SAUSA300_2275 – Oxidoreductase, short chain dehydrogenase/reductase family in Staphylococcus aureus

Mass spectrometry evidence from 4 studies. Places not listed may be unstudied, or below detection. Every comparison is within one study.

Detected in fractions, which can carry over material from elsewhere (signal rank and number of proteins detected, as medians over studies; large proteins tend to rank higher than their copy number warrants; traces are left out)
cultured cells, cell surface — no. 130 of 560 (1 study)

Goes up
cells of Staphylococcus aureus USA300 LAC grown in TSB | 6 h vs 3 h of growth | 2.3x (n=4)
cells of Staphylococcus aureus USA300 LAC grown in TSB | 16 h vs 3 h of growth | 3.4x (n=4)
secreted proteins from Staphylococcus aureus USA300 LAC cultures grown in TSB | 16 h vs 3 h of growth | 3.9x (n=4)

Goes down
Staphylococcus aureus USA300 LAC wild-type cells grown in TSB | 500 µM 2,2-dipyridyl (6 h) vs untreated | 1.7x (n=3)
Staphylococcus aureus USA300 Lac (JE2) cells | 6 µM L15 (5 h) vs DMSO | 3.7x (n=4)